== CAPN15 (Calpain-15), Homo sapiens ==

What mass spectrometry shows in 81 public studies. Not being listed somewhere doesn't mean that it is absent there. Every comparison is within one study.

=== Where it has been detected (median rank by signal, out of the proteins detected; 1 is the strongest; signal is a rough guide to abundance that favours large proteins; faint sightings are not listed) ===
- KBM-7 cells  #2900 of 7500 (1 study)
- K562 cells  #3100 of 7700 (4 studies, 2100 to 4900)
- NCI-H929 cells  #3500 of 8500 (1 study)
- PANC-1 cells  #3600 of 8600 (1 study)
- H441 cells  #3400 of 7600 (1 study)
- HL-60 cells  #3000 of 5900 (1 study)
- lung endothelial cells  #3700 of 8500 (1 study)
- JJN-3 cells  #3700 of 8400 (1 study)
- urothelial cells  #3500 of 7500 (1 study)
- urothelial cells (Homo sapiens with BK polyomavirus)  #3500 of 7500 (1 study)
- HEL cells  #3100 of 5500 (1 study)
- brain endothelial cells  #3900 of 8500 (1 study)
- aortic endothelial cells  #3900 of 8600 (1 study)
- kidney endothelial cells  #3900 of 8500 (1 study)
- LS1034 cells  #3800 of 7900 (1 study)
- renal proximal tubular epithelial cells  #3700 of 7500 (1 study)
- H9 embryonic stem cells  #2900 of 4600 (1 study)
- HT-1080 cells  #4100 of 8900 (1 study)
- renal proximal tubular epithelial cells (Homo sapiens with BK polyomavirus)  #3800 of 7500 (1 study)
- intestinal epithelial cell monolayers  #3400 of 5500 (1 study)
- blood outgrowth endothelial cells  #4200 of 8300 (1 study)
- cardiac endothelial cells  #4300 of 8400 (1 study)
- liver endothelial cells  #4500 of 8400 (1 study)
- Ewing sarcoma cells  #4200 of 7300 (1 study)
- LS180 cells  #5200 of 11000 (1 study)
- RC-K8 cells  #4400 of 7800 (1 study)
- OECM-1 cells  #4100 of 6700 (1 study)
- 1321N1 cells  #5300 of 11000 (1 study)
- HEK293 Flp-In cells  #4700 of 8400 (1 study)
- HEK293T cells  #4400 of 7200 (3 studies, 3100 to 5600)
- mesenchymal stem cells  #4500 of 7500 (1 study)
- SK-MEL-28 cells  #5400 of 11000 (1 study)
- LP-1 cells  #4700 of 8100 (1 study)
- OPM-2 cells  #4800 of 8100 (1 study)
- HUVEC  #5000 of 8900 (2 studies, 4300 to 5800)
- colon organoids  #4600 of 7400 (1 study)
- NALM-6 cells  #4900 of 8100 (1 study)
- intestinal organoid monolayers (Homo sapiens with microbial community)  #4300 of 6300 (1 study)
- MD55A3 cells  #4800 of 7700 (1 study)
- 1BR3-hTERT cells  #4700 of 7400 (1 study)
- embryonic stem cells  #4700 of 7200 (3 studies, 4600 to 6400)
- SH-SY5Y cells  #5300 of 8900 (2 studies, 4600 to 5900)
- THP-1 macrophages  #4700 of 7100 (1 study)
- OCI-Ly1 cells  #5000 of 7900 (1 study)
- cancer cell lines  #4800 of 7300 (1 study)
- HepG2 cells  #5000 of 7700 (3 studies, 4000 to 5800)
- MCF7 cells  #5100 of 8100 (2 studies, 4600 to 5600)
- transplanted colon organoids  #4600 of 6700 (1 study)
- induced pluripotent stem cells  #5100 of 7900 (4 studies, 4400 to 6500)
- LM2 cells  #5000 of 7400 (1 study)
- PSN1 cells  #5400 of 8900 (1 study)
- RKO cells  #5000 of 7300 (3 studies, 2800 to 5200)
- 22Rv1 cells  #5100 of 7300 (1 study)
- MM.1S cells  #5500 of 8300 (1 study)
- HT-29 cells  #5500 of 8300 (2 studies, 4600 to 6400)
- HEK293 cells  #5600 of 8400 (4 studies, 3900 to 5900)
- D283 Med cells  #6000 of 9600 (1 study)
- Huh7 cells  #6400 of 11000 (1 study)
- lymphoma cell lines  #6000 of 9100 (1 study)
- HCT116 cells  #6600 of 11000 (1 study)
- head and neck squamous cell carcinoma tumor  #6100 of 9200 (1 study)
- trophectoderm-like cells  #6000 of 8600 (1 study)
- MDA-MB-468 cells  #6800 of 11000 (1 study)
- IMR-90 cells  #6200 of 8800 (1 study)

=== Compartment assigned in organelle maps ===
- cytosol, including cytoskeleton  HCC827 cells, NCI-H322 cells
- cytosol  NCI-H2009 cells, HEK293 cells

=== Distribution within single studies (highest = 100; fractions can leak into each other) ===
- HCC2157 cells 100, SUM185PE cells 74, MDA-MB-231 cells 61, MDA-MB-453 cells 59, down to HCC1937 cells 51
- RKO cells 100, induced pluripotent stem cells 48, HT-29 cells 42

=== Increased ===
- primary B cells isolated from human peripheral blood and cultured; EBV infection (4 days) vs uninfected: 1.5-fold (n=3)
- primary B cells isolated from human peripheral blood and cultured; EBV infection (7 days) vs uninfected: 1.3-fold (n=3)

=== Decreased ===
- cultured human cells; covalent PIN1 inhibitor CL41 vs DMSO: 1.8-fold (n=2)
- cultured human cells; covalent PIN1 inhibitor CL71 vs DMSO: 1.5-fold (n=2)
- human HCC827 lung adenocarcinoma cells; gefitinib-resistant HCC827/GR vs parental HCC827: 2.2-fold (n=3)
- human HCT116 colorectal cancer cells; BRG1 knockout after 8 months vs early time point: 2-fold (n=2)
- human HEK293T cells; MG132 vs DMSO in complete medium: 1.7-fold (n=4)
- human HL-60 acute myeloid leukemia cells; venetoclax-azacitidine resistant subline vs parental: 2.5-fold (n=4)
- human HT-1080 fibrosarcoma cells; RSL3 vs vehicle (DMSO): 1.6-fold (n=3)
- proliferative early-passage human IMR90 lung fibroblasts; DMAG-17 (3 days) vs untreated: 2-fold (n=3)
- H9 human embryonic stem cells differentiating into induced neurons by NGN2 induction; day 4 vs day 0 of neuronal differentiation: 1.5-fold (n=2)
- H9 human embryonic stem cells differentiating into induced neurons by NGN2 induction; day 6 vs day 0 of neuronal differentiation: 1.4-fold (n=2)
- H9 human embryonic stem cells differentiating into induced neurons by NGN2 induction; day 8 vs day 0 of neuronal differentiation: 1.8-fold (n=2)
- H9 human embryonic stem cells differentiating into induced neurons by NGN2 induction; day 10 vs day 0 of neuronal differentiation: 1.6-fold (n=2)
- H9 human embryonic stem cells differentiating into induced neurons by NGN2 induction; day 12 vs day 0 of neuronal differentiation: 1.7-fold (n=2)
- human iPSC-derived cells carrying doxycycline-inducible NGN2, cultured feeder-free; day 7 of neuronal induction vs undifferentiated iPSCs: 3.8-fold (n=3)
- human iPSC-derived cells carrying doxycycline-inducible NGN2, cultured feeder-free; day 14 of neuronal induction vs undifferentiated iPSCs: 3.5-fold (n=3)
- human induced pluripotent stem cells 201B7 vs human dermal fibroblasts HDF1388 in culture; iPSC 201B7 vs parental dermal fibroblasts: 1.5-fold (n=3)
- human induced pluripotent stem cells differentiated into keratinocytes in culture; day 17 of differentiation vs day 0: 1.5-fold (n=5)
- human iPSC-derived (KOLF2.1J) neurons differentiated for 21 days; H1N1 (MOI 5, 48 h) vs mock infection: quantified only in mock 48 h (n=3)
- human MCF7 breast cancer cells; STARD7 shRNA knockdown vs control shRNA: 2.2-fold (n=3)
- human MDA-MB-231 breast cancer cells; palbociclib (7 days) vs DMSO, in serum-containing medium: 1.6-fold (n=2)
- human MDA-MB-231 breast cancer cells; palbociclib (7 days) vs DMSO, serum-free medium for the last 24 h: 1.4-fold (n=3)
- human PANC-1 pancreatic cancer cells; RMC-7977 (168 h) vs DMSO: 1.6-fold (n=3)
- human PaTu-8902 pancreatic cancer cells; 5 uM brequinar (24 h) vs DMSO: 1.3-fold (n=3)
- human PaTu-8902 pancreatic cancer cells; 500 nM brequinar (7 days) vs DMSO: 1.4-fold (n=3)
- human PaTu-8902 pancreatic cancer cells; 5 uM brequinar (7 days) vs DMSO: 2.7-fold (n=3)
- human SH-SY5Y neuroblastoma cells; differentiation for 10 days vs undifferentiated, wild type: 1.5-fold (n=3)
- human SK-MEL-2 melanoma cells; CDS2 knockout vs control sgRNA: 2.1-fold (n=4)
- PMA-differentiated human THP-1 macrophages; MVA infection (12 h) vs mock-infected (12 h): 1.8-fold (n=2)
- PMA-differentiated human THP-1 macrophages; MVA infection with cytosine arabinoside (12 h) vs mock-infected (12 h): 1.7-fold (n=2)

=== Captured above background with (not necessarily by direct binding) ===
- streptavidin pull-downs of biotinylated ubiquitin probes from human cell lysate; Ub-ADPr probe pull-down vs Ub75 control probe, without H2O2: 15-fold (n=3)
- BirA*-FLAG bait BioID streptavidin pull-downs from human Flp-In T-REx 293 cells; Kir2.1 Δ314-315 mutant BioID vs transmembrane control BioID: quantified only in Kir2.1 mutant (n=3)
- Strep-Tactin pull-downs from human HEK293T whole cell extract; Strep-tagged ubiquitin pull-down vs empty beads: quantified only in Ub wild type (n=3)

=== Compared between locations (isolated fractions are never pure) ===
- Homo sapiens CD4+ T cells; nucleus vs cytosol, resting cells: 2.1-fold lower (n=3)
- Homo sapiens CD4+ T cells; membrane/organelle fraction vs cytosol, resting cells: 1.7-fold lower (n=3)
- Homo sapiens; immortalized HCMEC/D3 cells vs primary HBMVEC: 5.3-fold higher (n=3)
- Homo sapiens; RKO cells vs iPSCs: 2.1-fold higher (n=3)

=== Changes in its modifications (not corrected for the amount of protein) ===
- S296 phosphorylation (O75808): human DLD-1 cells; 10% serum (10 min) vs untreated: 1.6-fold higher (n=4)
- S338 phosphorylation (O75808): human BL-2 Burkitt lymphoma cells; 30 min anti-IgM stimulation vs unstimulated, both with DMSO solvent: 1.7-fold higher (n=2)
- S456 phosphorylation (O75808): human pancreatic ductal adenocarcinoma cells; copanlisib (24 h) vs vehicle control (24 h): 2.4-fold higher (n=3)